Clostridioides difficile Ribosome-binding ATPase YchF (ychF) [Q182Z7]

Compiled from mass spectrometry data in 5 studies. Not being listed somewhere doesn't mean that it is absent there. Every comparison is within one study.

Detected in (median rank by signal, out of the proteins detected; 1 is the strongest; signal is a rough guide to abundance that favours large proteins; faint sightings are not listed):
- cultured cells (Clostridioides difficile with Agathobacter rectalis): no. 130 of 1700 (1 study)
- cultured cells: no. 280 of 1600 (3 studies, 130 to 420)

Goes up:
- spores of Clostridioides difficile 630 vs vegetative cells of Clostridioides difficile 630 grown in culture | spores vs vegetative cells | 1.7-fold (n=3)

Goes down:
- Clostridioides difficile ATCC 9689 cells grown in RCM medium in a transwell bottom chamber | co-culture with Bifidobacterium longum (separated by transwell membrane, 10 h) vs monoculture | 1.8-fold (n=4)